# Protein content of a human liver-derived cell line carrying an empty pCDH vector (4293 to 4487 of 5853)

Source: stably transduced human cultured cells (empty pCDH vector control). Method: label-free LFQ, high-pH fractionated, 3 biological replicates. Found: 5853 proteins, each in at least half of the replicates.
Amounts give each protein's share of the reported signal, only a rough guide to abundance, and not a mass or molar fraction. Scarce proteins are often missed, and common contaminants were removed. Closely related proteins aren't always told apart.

- PML Protein PML [P29590] | 10 ppm
- ZMYM2 Zinc finger MYM-type protein 2 [Q9UBW7] | 10 ppm
- BLM RecQ-like DNA helicase BLM [P54132] | 10 ppm
- ERCC4 DNA repair endonuclease XPF [Q92889] | 10 ppm
- ITPR2 Inositol 1,4,5-trisphosphate-gated calcium channel ITPR2 [Q14571] | 10 ppm
- CMSS1 Protein CMSS1 [Q9BQ75] | 10 ppm
- MRPL19 Large ribosomal subunit protein bL19m [P49406] | 10 ppm
- SH3PXD2B SH3 and PX domain-containing protein 2B [A1X283] | 10 ppm
- TRMT11 tRNA (guanine(10)-N(2))-methyltransferase TRMT11 [Q7Z4G4] | 10 ppm
- GNB1L Guanine nucleotide-binding protein subunit beta-like protein 1 [Q9BYB4] | 10 ppm
- RCCD1 RCC1 domain-containing protein 1 [A6NED2] | 10 ppm
- MAPKAPK3 MAP kinase-activated protein kinase 3 [Q16644] | 10 ppm
- OSBPL2 Oxysterol-binding protein-related protein 2 [Q9H1P3] | 10 ppm
- KDM2A Lysine-specific demethylase 2A [Q9Y2K7] | 10 ppm
- CDC26 Anaphase-promoting complex subunit CDC26 [Q8NHZ8] | 10 ppm
- SNTB2 Beta-2-syntrophin [Q13425] | 10 ppm
- BLOC1S1 Biogenesis of lysosome-related organelles complex 1 subunit 1 [P78537] | 10 ppm
- MED27 Mediator of RNA polymerase II transcription subunit 27 [Q6P2C8] | 10 ppm
- COX11 Cytochrome c oxidase assembly protein COX11, mitochondrial [Q9Y6N1] | 10 ppm
- CKS1B Cyclin-dependent kinases regulatory subunit 1 [P61024] | 9.9 ppm
- ELMOD2 ELMO domain-containing protein 2 [Q8IZ81] | 9.9 ppm
- USP48 Ubiquitin carboxyl-terminal hydrolase 48 [Q86UV5] | 9.9 ppm
- USP34 Ubiquitin carboxyl-terminal hydrolase 34 [Q70CQ2] | 9.9 ppm
- EIF4ENIF1 Eukaryotic translation initiation factor 4E transporter [Q9NRA8] | 9.9 ppm
- RAB11FIP5 Rab11 family-interacting protein 5 [Q9BXF6] | 9.9 ppm
- PAXX Protein PAXX [Q9BUH6] | 9.9 ppm
- WIPI2 WD repeat domain phosphoinositide-interacting protein 2 [Q9Y4P8] | 9.9 ppm
- GLTPD2 Glycolipid transfer protein domain-containing protein 2 [A6NH11] | 9.9 ppm
- PEX1 Peroxisomal ATPase PEX1 [O43933] | 9.9 ppm
- DDB2 DNA damage-binding protein 2 [Q92466] | 9.8 ppm
- SAAL1 Protein SAAL1 [Q96ER3] | 9.8 ppm
- CDK13 Cyclin-dependent kinase 13 [Q14004] | 9.8 ppm
- CUL7 Cullin-7 [Q14999] | 9.8 ppm
- PHF14 PHD finger protein 14 [O94880] | 9.8 ppm
- AFG2B ATPase family gene 2 protein homolog B [Q9BVQ7] | 9.8 ppm
- WIZ Protein Wiz [O95785] | 9.8 ppm
- MPHOSPH8 M-phase phosphoprotein 8 [Q99549] | 9.8 ppm
- NUDT3 Diphosphoinositol polyphosphate phosphohydrolase 1 [O95989] | 9.8 ppm
- LIG1 DNA ligase 1 [P18858] | 9.8 ppm
- PHKB Phosphorylase b kinase regulatory subunit beta [Q93100] | 9.8 ppm
- DYNC2H1 Cytoplasmic dynein 2 heavy chain 1 [Q8NCM8] | 9.8 ppm
- RDH13 Retinol dehydrogenase 13 [Q8NBN7] | 9.8 ppm
- ARHGAP12 Rho GTPase-activating protein 12 [Q8IWW6] | 9.7 ppm
- ERGIC2 Endoplasmic reticulum-Golgi intermediate compartment protein 2 [Q96RQ1] | 9.7 ppm
- MECP2 Methyl-CpG-binding protein 2 [P51608] | 9.7 ppm
- MET Hepatocyte growth factor receptor [P08581] | 9.7 ppm
- TANGO6 Transport and Golgi organization protein 6 homolog [Q9C0B7] | 9.7 ppm
- WRAP53 Telomerase Cajal body protein 1 [Q9BUR4] | 9.7 ppm
- NCK1 SH2/SH3 adapter protein NCK1 [P16333] | 9.6 ppm
- IL17RA Interleukin-17 receptor A [Q96F46] | 9.6 ppm
- SENP2 Sentrin-specific protease 2 [Q9HC62] | 9.6 ppm
- BAZ1A Bromodomain adjacent to zinc finger domain protein 1A [Q9NRL2] | 9.6 ppm
- GNPDA2 Glucosamine-6-phosphate deaminase 2 [Q8TDQ7] | 9.6 ppm
- MEAF6 Chromatin modification-related protein MEAF6 [Q9HAF1] | 9.6 ppm
- NR2F2 COUP transcription factor 2 [P24468] | 9.6 ppm
- B4GALNT1 Beta-1,4 N-acetylgalactosaminyltransferase 1 [Q00973] | 9.6 ppm
- NUDT16L1 Tudor-interacting repair regulator protein [Q9BRJ7] | 9.5 ppm
- MELTF Melanotransferrin [P08582] | 9.5 ppm
- ERO1B ERO1-like protein beta [Q86YB8] | 9.5 ppm
- SHB SH2 domain-containing adapter protein B [Q15464] | 9.5 ppm
- CCDC88A Girdin [Q3V6T2] | 9.5 ppm
- HDDC3 Guanosine-3',5'-bis(diphosphate) 3'-pyrophosphohydrolase MESH1 [Q8N4P3] | 9.5 ppm
- USP36 Ubiquitin carboxyl-terminal hydrolase 36 [Q9P275] | 9.5 ppm
- BORCS7 BLOC-1-related complex subunit 7 [Q96B45] | 9.5 ppm
- SP3 Transcription factor Sp3 [Q02447] | 9.5 ppm
- ASF1B Histone chaperone ASF1B [Q9NVP2] | 9.5 ppm
- CYB5R4 Cytochrome b5 reductase 4 [Q7L1T6] | 9.5 ppm
- IRF2BPL Probable E3 ubiquitin-protein ligase IRF2BPL [Q9H1B7] | 9.5 ppm
- MEIOC Meiosis-specific coiled-coil domain-containing protein MEIOC [A2RUB1] | 9.5 ppm
- POLR1E DNA-directed RNA polymerase I subunit RPA49 [Q9GZS1] | 9.5 ppm
- MAP4K3 Mitogen-activated protein kinase kinase kinase kinase 3 [Q8IVH8] | 9.4 ppm
- OTUD6B Deubiquitinase OTUD6B [Q8N6M0] | 9.4 ppm
- C2orf69 Mitochondrial protein C2orf69 [Q8N8R5] | 9.4 ppm
- TYMP Thymidine phosphorylase [P19971] | 9.4 ppm
- FARP1 FERM, ARHGEF and pleckstrin domain-containing protein 1 [Q9Y4F1] | 9.4 ppm
- BAIAP2 BAR/IMD domain-containing adapter protein 2 [Q9UQB8] | 9.4 ppm
- TBC1D22A TBC1 domain family member 22A [Q8WUA7] | 9.4 ppm
- PKP4 Plakophilin-4 [Q99569] | 9.4 ppm
- NUDT16 U8 snoRNA-decapping enzyme [Q96DE0] | 9.3 ppm
- IKBKB Inhibitor of nuclear factor kappa-B kinase subunit beta [O14920] | 9.3 ppm
- ABCB10 ATP-binding cassette sub-family B member 10, mitochondrial [Q9NRK6] | 9.3 ppm
- PARL Presenilin-associated rhomboid-like protein, mitochondrial [Q9H300] | 9.3 ppm
- UBE2R2 Ubiquitin-conjugating enzyme E2 R2 [Q712K3] | 9.3 ppm
- AFTPH Aftiphilin [Q6ULP2] | 9.3 ppm
- DDX19B ATP-dependent RNA helicase DDX19B [Q9UMR2] | 9.3 ppm
- URGCP Up-regulator of cell proliferation [Q8TCY9] | 9.3 ppm
- ATF7IP Activating transcription factor 7-interacting protein 1 [Q6VMQ6] | 9.3 ppm
- MAZ Myc-associated zinc finger protein [P56270] | 9.3 ppm
- TCEAL4 Transcription elongation factor A protein-like 4 [Q96EI5] | 9.3 ppm
- MRFAP1 MORF4 family-associated protein 1 [Q9Y605] | 9.3 ppm
- NHSL1 NHS-like protein 1 [Q5SYE7] | 9.3 ppm
- RIC8B Chaperone Ric-8B [Q9NVN3] | 9.3 ppm
- GATD1 Glutamine amidotransferase-like class 1 domain-containing protein 1 [Q8NB37] | 9.3 ppm
- RRM2B Ribonucleoside-diphosphate reductase subunit M2 B [Q7LG56] | 9.3 ppm
- HAUS4 HAUS augmin-like complex subunit 4 [Q9H6D7] | 9.3 ppm
- COBLL1 Cordon-bleu protein-like 1 [Q53SF7] | 9.2 ppm
- PANK2 Pantothenate kinase 2, mitochondrial [Q9BZ23] | 9.2 ppm
- BECN1 Beclin-1 [Q14457] | 9.2 ppm
- HSDL1 Inactive hydroxysteroid dehydrogenase-like protein 1 [Q3SXM5] | 9.2 ppm
- MRPL42 Large ribosomal subunit protein mL42 [Q9Y6G3] | 9.2 ppm
- NSD2 Histone-lysine N-methyltransferase NSD2 [O96028] | 9.2 ppm
- COQ3 Ubiquinone biosynthesis O-methyltransferase, mitochondrial [Q9NZJ6] | 9.2 ppm
- BLOC1S2 Biogenesis of lysosome-related organelles complex 1 subunit 2 [Q6QNY1] | 9.2 ppm
- CENPB Major centromere autoantigen B [P07199] | 9.2 ppm
- BLTP3A Bridge-like lipid transfer protein family member 3A [Q6BDS2] | 9.2 ppm
- RAB5IF GEL complex subunit OPTI [Q9BUV8] | 9.2 ppm
- MBD2 Methyl-CpG-binding domain protein 2 [Q9UBB5] | 9.2 ppm
- SLC12A4 Solute carrier family 12 member 4 [Q9UP95] | 9.2 ppm
- TANK TRAF family member-associated NF-kappa-B activator [Q92844] | 9.2 ppm
- DCTN5 Dynactin subunit 5 [Q9BTE1] | 9.1 ppm
- CENPH Centromere protein H [Q9H3R5] | 9.1 ppm
- FXN Frataxin, mitochondrial [Q16595] | 9.1 ppm
- NFX1 Transcriptional repressor NF-X1 [Q12986] | 9.1 ppm
- HPCAL1 Hippocalcin-like protein 1 [P37235] | 9.1 ppm
- DENND10/DENND10P1 DENN domain-containing protein 10 [Q8TCE6] | 9.1 ppm
- C19orf25 UPF0449 protein C19orf25 [Q9UFG5] | 9.1 ppm
- KTI12 Protein KTI12 homolog [Q96EK9] | 9.1 ppm
- OTULIN Ubiquitin thioesterase otulin [Q96BN8] | 9.1 ppm
- RREB1 Ras-responsive element-binding protein 1 [Q92766] | 9.1 ppm
- APTX Aprataxin [Q7Z2E3] | 9 ppm
- DHX35 Probable ATP-dependent RNA helicase DHX35 [Q9H5Z1] | 9 ppm
- RNGTT mRNA-capping enzyme [O60942] | 9 ppm
- MAP4K5 Mitogen-activated protein kinase kinase kinase kinase 5 [Q9Y4K4] | 9 ppm
- DNAJC19 Mitochondrial import inner membrane translocase subunit TIM14 [Q96DA6] | 9 ppm
- CD320 CD320 antigen [Q9NPF0] | 9 ppm
- NBAS NBAS subunit of NRZ tethering complex [A2RRP1] | 9 ppm
- HMCES Abasic site processing protein HMCES [Q96FZ2] | 9 ppm
- ICMT Protein-S-isoprenylcysteine O-methyltransferase [O60725] | 8.9 ppm
- HTRA2 Serine protease HTRA2, mitochondrial [O43464] | 8.9 ppm
- ATXN7L3B Ataxin-7-like protein 3B [Q96GX2] | 8.9 ppm
- DPH1 2-(3-amino-3-carboxypropyl)histidine synthase subunit 1 [Q9BZG8] | 8.9 ppm
- GALT Galactose-1-phosphate uridylyltransferase [P07902] | 8.9 ppm
- DHRS3 Short-chain dehydrogenase/reductase 3 [O75911] | 8.9 ppm
- SNRNP27 U4/U6.U5 small nuclear ribonucleoprotein 27 kDa protein [Q8WVK2] | 8.9 ppm
- SAGE1 Sarcoma antigen 1 [Q9NXZ1] | 8.9 ppm
- TAF8 Transcription initiation factor TFIID subunit 8 [Q7Z7C8] | 8.9 ppm
- USP4 Ubiquitin carboxyl-terminal hydrolase 4 [Q13107] | 8.9 ppm
- IMPACT Protein IMPACT [Q9P2X3] | 8.9 ppm
- POLE2 DNA polymerase epsilon subunit 2 [P56282] | 8.9 ppm
- COX19 Cytochrome c oxidase assembly protein COX19 [Q49B96] | 8.9 ppm
- ABCD1 ATP-binding cassette sub-family D member 1 [P33897] | 8.8 ppm
- RAB27A Ras-related protein Rab-27A [P51159] | 8.8 ppm
- CHMP6 Charged multivesicular body protein 6 [Q96FZ7] | 8.8 ppm
- RABGAP1L Rab GTPase-activating protein 1-like [Q5R372] | 8.8 ppm
- PIBF1 Progesterone-induced-blocking factor 1 [Q8WXW3] | 8.8 ppm
- PIP4K2B Phosphatidylinositol 5-phosphate 4-kinase type-2 beta [P78356] | 8.8 ppm
- PHLDA1 Pleckstrin homology-like domain family A member 1 [Q8WV24] | 8.8 ppm
- UTP23 rRNA-processing protein UTP23 homolog [Q9BRU9] | 8.8 ppm
- TYK2 Non-receptor tyrosine-protein kinase TYK2 [P29597] | 8.8 ppm
- ZBTB7A Zinc finger and BTB domain-containing protein 7A [O95365] | 8.8 ppm
- NDUFAF1 Complex I intermediate-associated protein 30, mitochondrial [Q9Y375] | 8.8 ppm
- ZDHHC5 Palmitoyltransferase ZDHHC5 [Q9C0B5] | 8.8 ppm
- NCBP3 Nuclear cap-binding protein subunit 3 [Q53F19] | 8.8 ppm
- PSEN2 Presenilin-2 [P49810] | 8.8 ppm
- HELB DNA helicase B [Q8NG08] | 8.8 ppm
- INTS6 Integrator complex subunit 6 [Q9UL03] | 8.8 ppm
- TGFBR2 TGF-beta receptor type-2 [P37173] | 8.8 ppm
- RAMAC RNA guanine-N7 methyltransferase activating subunit [Q9BTL3] | 8.8 ppm
- MAP7D2 MAP7 domain-containing protein 2 [Q96T17] | 8.8 ppm
- GGPS1 Geranylgeranyl pyrophosphate synthase [O95749] | 8.8 ppm
- MFF Mitochondrial fission factor [Q9GZY8] | 8.8 ppm
- MRPS2 Small ribosomal subunit protein uS2m [Q9Y399] | 8.7 ppm
- EXOG Nuclease EXOG, mitochondrial [Q9Y2C4] | 8.7 ppm
- MVB12A Multivesicular body subunit 12A [Q96EY5] | 8.7 ppm
- PDE6D Retinal rod rhodopsin-sensitive cGMP 3',5'-cyclic phosphodiesterase subunit delta [O43924] | 8.7 ppm
- DVL2 Segment polarity protein dishevelled homolog DVL-2 [O14641] | 8.7 ppm
- STX16 Syntaxin-16 [O14662] | 8.7 ppm
- ABAT 4-aminobutyrate aminotransferase, mitochondrial [P80404] | 8.7 ppm
- CRLF3 Cytokine receptor-like factor 3 [Q8IUI8] | 8.7 ppm
- CXXC1 CXXC-type zinc finger protein 1 [Q9P0U4] | 8.7 ppm
- TMEM62 Transmembrane protein 62 [Q0P6H9] | 8.7 ppm
- RASAL2 Ras GTPase-activating protein nGAP [Q9UJF2] | 8.7 ppm
- INTS8 Integrator complex subunit 8 [Q75QN2] | 8.7 ppm
- TSSC4 U5 small nuclear ribonucleoprotein TSSC4 [Q9Y5U2] | 8.6 ppm
- PON3 Serum paraoxonase/lactonase 3 [Q15166] | 8.6 ppm
- ZNF318 Zinc finger protein 318 [Q5VUA4] | 8.6 ppm
- CTTNBP2NL CTTNBP2 N-terminal-like protein [Q9P2B4] | 8.6 ppm
- ATP7B Copper-transporting ATPase 2 [P35670] | 8.6 ppm
- TTC13 Tetratricopeptide repeat protein 13 [Q8NBP0] | 8.6 ppm
- SPINT2 Kunitz-type protease inhibitor 2 [O43291] | 8.6 ppm
- NAA20 N-alpha-acetyltransferase 20 [P61599] | 8.5 ppm
- GIGYF1 GRB10-interacting GYF protein 1 [O75420] | 8.5 ppm
- DNAJC16 DnaJ homolog subfamily C member 16 [Q9Y2G8] | 8.5 ppm
- SDC1 Syndecan-1 [P18827] | 8.5 ppm
- TUBB3 Tubulin beta-3 chain [Q13509] | 8.5 ppm
- MYO1D Unconventional myosin-Id [O94832] | 8.5 ppm
- FOXK1 Forkhead box protein K1 [P85037] | 8.5 ppm
- EEF2K Eukaryotic elongation factor 2 kinase [O00418] | 8.5 ppm
- PHACTR4 Phosphatase and actin regulator 4 [Q8IZ21] | 8.5 ppm
- SUDS3 Sin3 histone deacetylase corepressor complex component SDS3 [Q9H7L9] | 8.4 ppm
- POLE4 DNA polymerase epsilon subunit 4 [Q9NR33] | 8.4 ppm
- XPO6 Exportin-6 [Q96QU8] | 8.4 ppm
- SH3PXD2A SH3 and PX domain-containing protein 2A [Q5TCZ1] | 8.4 ppm
- CHCHD1 Small ribosomal subunit protein mS37 [Q96BP2] | 8.4 ppm
- GNA13 Guanine nucleotide-binding protein subunit alpha-13 [Q14344] | 8.4 ppm